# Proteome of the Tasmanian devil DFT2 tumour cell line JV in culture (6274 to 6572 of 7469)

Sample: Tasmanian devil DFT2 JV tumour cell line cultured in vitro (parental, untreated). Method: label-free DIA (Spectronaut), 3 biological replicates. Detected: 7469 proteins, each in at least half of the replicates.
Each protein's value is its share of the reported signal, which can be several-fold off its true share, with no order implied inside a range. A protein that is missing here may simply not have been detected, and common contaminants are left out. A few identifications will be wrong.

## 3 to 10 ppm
A0A7N4NTY8 Receptor protein-tyrosine kinase
A0A7N4NZY0 DENN domain containing 1A
A0A7N4P086 Peptidase M1 leukotriene A4 hydrolase/aminopeptidase C-terminal domain-containing protein
A0A7N4PB92 TSC22 domain family member 1
A0A7N4PDH6 Nudix hydrolase domain-containing protein
A0A7N4PHQ7 DnaJ heat shock protein family (Hsp40) member B14
A0A7N4PRW9 WW domain-containing protein
A0A7N4PTC1 DUF4211 domain-containing protein
A0A7N4PWM5 Protein MIS12 homolog
A0A7N4V887 Proline rich 12
ABHD3 Abhydrolase domain containing 3, phospholipase
ABL2 Tyrosine-protein kinase
ADAD1 Adenosine deaminase domain containing 1
ADAMTS1 Peptidase M12B domain-containing protein
AIF1L EF-hand domain-containing protein
AKAP10 RGS domain-containing protein
AKAP9 A-kinase anchoring protein 9
ALS2 Alsin Rho guanine nucleotide exchange factor ALS2
AMMECR1L AMMECR1 domain-containing protein
AMN1 Antagonist of mitotic exit network 1 homolog
ANKH ANKH inorganic pyrophosphate transport regulator
ANKRD10 Ankyrin repeat domain 10
APOB Apolipoprotein B
ARAF non-specific serine/threonine protein kinase
ARHGAP32 Rho GTPase activating protein 32
ARHGEF9 Rho guanine nucleotide exchange factor 9
ARL13B Uncharacterized protein
ATRIP ATR interacting protein
BAZ2B Bromodomain adjacent to zinc finger domain 2B
BCLAF3 BCLAF1 and THRAP3 family member 3
BDNF Brain-derived neurotrophic factor
BLTP3B UHRF1 binding protein 1 like
BTBD10 BTB domain containing 10
C10orf88 Chromosome 10 open reading frame 88
C1GALT1C1 C1GALT1 specific chaperone 1
C1orf116 Chromosome 1 open reading frame 116
C3H1orf174 Uncharacterized protein
CABIN1 Calcineurin-binding protein cabin-1 MEF2-binding domain-containing protein
CALCOCO2 Calcium binding and coiled-coil domain 2
CCNB2 Cyclin B2
CCT6B Chaperonin containing TCP1 subunit 6B
CDC42EP3 CDC42 effector protein 3
CDIN1 CDAN1-interacting nuclease 1
CDKN2D Cyclin dependent kinase inhibitor 2D
CDR2 Cerebellar degeneration related protein 2
CENPC Mif2/CENP-C cupin domain-containing protein
CENPE Kinesin motor domain-containing protein
CENPS Centromere protein S
CEP41 Centrosomal protein 41
CEP55 Centrosomal protein 55
CEP76 Centrosomal protein of 76 kDa
CKAP2 Cytoskeleton-associated protein 2 C-terminal domain-containing protein
CLN6 CLN6 transmembrane ER protein
CMTM4 CKLF like MARVEL transmembrane domain containing 4
CNKSR3 CNKSR family member 3
CRYBG1 Crystallin beta-gamma domain containing 1
CTDSP1 protein-serine/threonine phosphatase
CXCL14 Chemokine interleukin-8-like domain-containing protein
D2HGDH D-2-hydroxyglutarate dehydrogenase
DAXX Death domain-associated protein 6
DCAF6 DDB1 and CUL4 associated factor 6
DCBLD2 Discoidin, CUB and LCCL domain containing 2
DENND5B DENN domain containing 5B
DEPDC7 DEP domain containing 7
DGKE Diacylglycerol kinase
DHX35 RNA helicase
DICER1 Endoribonuclease Dicer
DNAJC15 DnaJ heat shock protein family (Hsp40) member C15
DNPH1 2'-deoxynucleoside 5'-phosphate N-hydrolase 1
DOCK4 Dedicator of cytokinesis 4
DRC3 Dynein regulatory complex subunit 3
DTX2 E3 ubiquitin-protein ligase
DTX3L E3 ubiquitin-protein ligase
ECD Ecdysoneless cell cycle regulator
EDA2R TNFR-Cys domain-containing protein
EFEMP1 EGF containing fibulin extracellular matrix protein 1
ENGASE mannosyl-glycoprotein endo-beta-N-acetylglucosaminidase
ENPP2 SMB domain-containing protein
ENTPD5 Ectonucleoside triphosphate diphosphohydrolase 5 (inactive)
ERCC6L ERCC excision repair 6 like, spindle assembly checkpoint helicase
EXT1 Exostosin glycosyltransferase 1
FAM135A Family with sequence similarity 135 member A
FAP Dipeptidyl peptidase 4
FAT1 FAT atypical cadherin 1
FBXO11 F-box protein 11
FBXO9 F-box only protein
FGF1 Multifunctional fusion protein
FHDC1 FH2 domain containing 1
FRS2 Fibroblast growth factor receptor substrate 2
G3X386 UDENN domain-containing protein
GALC Galactocerebrosidase
GATB Glutamyl-tRNA(Gln) amidotransferase subunit B, mitochondrial
GCC1 GRIP and coiled-coil domain containing 1
GKAP1 G kinase anchoring protein 1
GLRX2 Glutaredoxin 2
GNA12 G protein subunit alpha 12
GNPTG N-acetylglucosamine-1-phosphate transferase subunit gamma
GPALPP1 GPALPP motifs-containing protein 1
GSDME Gasdermin E
GTF3C3 General transcription factor IIIC subunit 3
HAUS2 HAUS augmin like complex subunit 2
HDAC7 Histone deacetylase
HID1 HID1 domain containing
HIF1AN Hypoxia inducible factor 1 subunit alpha inhibitor
HMG20B High mobility group 20B
HPS3 Hermansky-Pudlak syndrome 3 protein homolog
HPS5 Hermansky-Pudlak syndrome 5 protein homolog
IBTK Inhibitor of Bruton tyrosine kinase
IFT46 Intraflagellar transport protein 46 homolog
IFT81 IFT81 calponin homology domain-containing protein
IGHMBP2 Immunoglobulin mu DNA binding protein 2
ING2 Inhibitor of growth protein
ING3 Inhibitor of growth protein
IPO11 Importin-7/11-like TPR repeats domain-containing protein
IRF2 Interferon regulatory factor 2
ISYNA1 Inositol-3-phosphate synthase 1
ITGB2 Integrin beta
KANSL2 KAT8 regulatory NSL complex subunit 2
KAT14 Lysine acetyltransferase 14
KAT2A histone acetyltransferase
KAT6A Histone acetyltransferase
KATNIP Katanin interacting protein
KBTBD2 Kelch repeat and BTB domain containing 2
KCTD9 Potassium channel tetramerization domain containing 9
KDM3A Lysine-specific demethylase
KDM5B [histone H3]-trimethyl-L-lysine(4) demethylase
KDM6A [histone H3]-trimethyl-L-lysine(27) demethylase
KIF14 Kinesin family member 14
KIF16B Kinesin family member 16B
KIF22 Kinesin-like protein
KIF7 Kinesin family member 7
KLHDC2 Kelch domain containing 2
KLHL42 Kelch like family member 42
KLHL8 Kelch like family member 8
KPNA5 Importin subunit alpha
LIMD2 LIM domain containing 2
LIPT2 Putative lipoyltransferase 2, mitochondrial
LMCD1 LIM and cysteine rich domains 1
LOC100913817 Dehydrogenase/reductase SDR family member 4
LOC100918029 Flavin-containing monooxygenase
LOC100919640 MRG domain-containing protein
LOC100920670 Rab-GAP TBC domain-containing protein
LOC100922849 RNA binding motif protein 4
LOC100923033 Activator of basal transcription 1
LOC100924694 Protein bicaudal D homolog 2-like
LOC100925748 Uncharacterized protein
LOC100927299 selenide, water dikinase
LOC100930365 Protoheme IX farnesyltransferase, mitochondrial
LOC100930449 Uncharacterized protein
LOC100932765 fructose-bisphosphatase
LOC100934314 RNA helicase
LOC100934407 NADP-retinol dehydrogenase
LOC105749457 C2H2-type domain-containing protein
LOC116420719 Leucine-rich repeat-containing protein 14
LRP4 LDL receptor related protein 4
LZTR1 Leucine zipper like transcription regulator 1
LZTS2 Leucine zipper putative tumor suppressor 2
MAN1A2 alpha-1,2-Mannosidase
MAN2A2 Alpha-mannosidase
MAP3K15 mitogen-activated protein kinase kinase kinase
MAPKAP1 Target of rapamycin complex 2 subunit MAPKAP1
MBTD1 Mbt domain containing 1
MBTPS2 Membrane-bound transcription factor site-2 protease
MDP1 Magnesium dependent phosphatase 1
MET receptor protein-tyrosine kinase
METTL8 tRNA N(3)-methylcytidine methyltransferase
MEX3A Mex-3 RNA binding family member A
MGAT1 Alpha-1,3-mannosyl-glycoprotein 2-beta-N-acetylglucosaminyltransferase
MIF4GD MIF4G domain containing
MIS18A Mis18 domain-containing protein
MLH1 DNA mismatch repair protein S5 domain-containing protein
MON1A Vacuolar fusion protein MON1 homolog
MPDZ Multiple PDZ domain crumbs cell polarity complex component
MRPL10 Large ribosomal subunit protein uL10m
MSANTD7 Myb/SANT DNA binding domain containing 7
MTG1 Mitochondrial GTPase 1
MVB12A Multivesicular body subunit 12A
NAF1 H/ACA ribonucleoprotein complex non-core subunit NAF1
NAV1 Neuron navigator 1
NBEAL1 Neurobeachin like 1
NCAPH2 Condensin-2 complex subunit H2
NDFIP2 Nedd4 family interacting protein 2
NDUFAF6 NADH:ubiquinone oxidoreductase complex assembly factor 6
NEURL4 Neuralized E3 ubiquitin protein ligase 4
NR2F2 Nuclear receptor subfamily 2 group F member 2
NRBF2 Nuclear receptor binding factor 2
NTAN1 N-terminal asparagine amidase
OXCT1 Succinyl-CoA:3-ketoacid-coenzyme A transferase
P2RY1 P2Y purinoceptor 1
PAG1 Phosphoprotein membrane anchor with glycosphingolipid microdomains 1
PCNX3 Pecanex-like protein
PCYOX1L Prenylcysteine oxidase 1 like
PDE2A Phosphodiesterase
PDRG1 p53 and DNA damage-regulated protein 1
PDZD11 PDZ domain-containing protein
PELI1 E3 ubiquitin-protein ligase pellino homolog
PHACTR4 Phosphatase and actin regulator 4
PHKG2 phosphorylase kinase
PIGN GPI ethanolamine phosphate transferase 1
PIP5K1A Phosphatidylinositol-4-phosphate 5-kinase type 1 alpha
PLAU Plasminogen activator, urokinase
PLEKHB2 PH domain-containing protein
PLXDC2 Plexin domain containing 2
PLXNB2 Plexin B2
PMS2 PMS1 homolog 2, mismatch repair system component
PNPLA8 Patatin like phospholipase domain containing 8
POC5 Centrosomal protein POC5
POLI DNA polymerase iota
POLRMT DNA-directed RNA polymerase
POP4 Ribonuclease P protein subunit p29
POP7 Ribonuclease P protein subunit p20
PPP1R9A Protein phosphatase 1 regulatory subunit 9A
PTPRS protein-tyrosine-phosphatase
PWWP2A PWWP domain containing 2A
R3HDM1 R3H domain containing 1
RAD54L2 RAD54 like 2
RAI1 Retinoic acid induced 1
RALGPS2 Ral GEF with PH domain and SH3 binding motif 2
RANGRF RAN guanine nucleotide release factor
RBL2 RB transcriptional corepressor like 2
RBX1 RING-type domain-containing protein
RETREG2 Reticulophagy regulator family member 2
RFXANK Regulatory factor X associated ankyrin containing protein
RHBDD3 Uncharacterized protein
RICTOR RPTOR independent companion of MTOR complex 2
RIN2 Ras and Rab interactor 2
RINT1 RAD50 interactor 1
RIPK2 Receptor interacting serine/threonine kinase 2
RNF146 E3 ubiquitin-protein ligase
RPUSD4 RNA pseudouridine synthase D4
RRAD RRAD, Ras related glycolysis inhibitor and calcium channel regulator
RUFY2 RUN and FYVE domain containing 2
SEMA4F Sema domain-containing protein
SERGEF Secretion regulating guanine nucleotide exchange factor
SERINC3 Serine incorporator 3
SETD6 N-lysine methyltransferase SETD6
SETX Senataxin
SFR1 Swi5-dependent recombination DNA repair protein 1 homolog
SLC25A28 Solute carrier family 25 member 28
SLC29A3 Solute carrier family 29 member 3
SLC36A1 Amino acid transporter transmembrane domain-containing protein
SMAD5 Mothers against decapentaplegic homolog
SMCR8 SMCR8-C9orf72 complex subunit
SNX29 Sorting nexin 29
SPNS1 Sphingolipid transporter 1 (putative)
SRPK3 SRSF protein kinase 3
SSNA1 SS nuclear autoantigen 1
STK17A Protein kinase domain-containing protein
STK4 non-specific serine/threonine protein kinase
SYNRG Synergin gamma
TADA1 Transcriptional adapter 1
TAF1 Transcription initiation factor TFIID subunit
TAX1BP1 Tax1 binding protein 1
TBC1D25 Rab-GAP TBC domain-containing protein
TBC1D8B Rab-GAP TBC domain-containing protein
TCF3 Transcription factor 3
TENM3 Teneurin transmembrane protein 3
TENT5A polynucleotide adenylyltransferase
TFB1M rRNA adenine N(6)-methyltransferase
THBS4 Thrombospondin 4
TMCO6 Transmembrane and coiled-coil domains 6
TMED3 Transmembrane p24 trafficking protein 3
TMEM106A Transmembrane protein 106A
TMEM120B Transmembrane protein 120B
TMEM132A Transmembrane protein 132A
TNRC6B Trinucleotide repeat containing adaptor 6B
TRDMT1 tRNA aspartic acid methyltransferase 1
TRIM3 RING-type E3 ubiquitin transferase
TRMT10A tRNA methyltransferase 10 homolog A
TRUB2 TruB pseudouridine synthase family member 2
TSEN2 tRNA-splicing endonuclease subunit Sen2
TSEN54 tRNA splicing endonuclease subunit 54
TSPAN9 Tetraspanin
TST Sulfurtransferase
TTC13 Tetratricopeptide repeat domain 13
TTC3 RING-type E3 ubiquitin transferase
TTC5 Tetratricopeptide repeat domain 5
ULK1 non-specific serine/threonine protein kinase
UNC13A Protein unc-13 homolog A
USP3 Ubiquitin carboxyl-terminal hydrolase
USP38 Ubiquitin specific peptidase 38
VANGL1 Vang-like protein
WDR41 WD repeat domain 41
WDR59 WD repeat domain 59
WDR73 WD repeat domain 73
WDR81 WD repeat domain 81
WDR83 WD repeat domain 83
WIPF3 WH2 domain-containing protein
WWC3 WWC family member 3
XXYLT1 Xyloside xylosyltransferase 1
YIPF6 Protein YIPF
ZFAND3 Zinc finger AN1-type containing 3
ZHX1 Zinc fingers and homeoboxes 1
ZKSCAN1 Zinc finger with KRAB and SCAN domains 1
ZNF143 Zinc finger protein 143
ZNF330 Zinc finger protein 330
ZNF385A Zinc finger protein 385A
ZNF451 Zinc finger protein 451
ZZEF1 Zinc finger ZZ-type and EF-hand domain containing 1